Fecal diacylglycerols in human infants with atopic dermatitis, with versus without food allergy

Among six-month-old infants with atopic dermatitis in a birth cohort, those who also had food allergy were compared with those who did not. Diacylglycerols were measured in feces by targeted LC-MS/MS. The study sought gut lipid markers that separate the eczema phenotype accompanied by food allergy, which has been linked to later asthma.

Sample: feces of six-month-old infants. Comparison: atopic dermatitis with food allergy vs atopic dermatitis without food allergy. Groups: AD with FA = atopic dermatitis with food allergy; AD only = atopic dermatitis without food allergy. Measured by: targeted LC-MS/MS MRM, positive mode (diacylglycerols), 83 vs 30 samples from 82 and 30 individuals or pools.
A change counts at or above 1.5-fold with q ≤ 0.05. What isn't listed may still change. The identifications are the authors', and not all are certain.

Of 6 compounds tested, 5 were higher and none lower in “AD with FA” than in “AD only”.

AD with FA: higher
Molecule,Factor
DG 18:0_20:4,12x
DG 18:1_18:1,4.6x
DG 16:0_18:1,3.9x
DG 18:0_18:2,3.3x
DG 18:0_18:0,2.4x

Nearly every measured diacylglycerol is higher in infants with food allergy, and the arachidonate-containing DG 18:0_20:4 differs most. Healthy infants and infants with atopic dermatitis alone have similar levels, so the difference comes from higher levels in the food allergy group. Diet, including breast milk versus formula, may differ between the groups.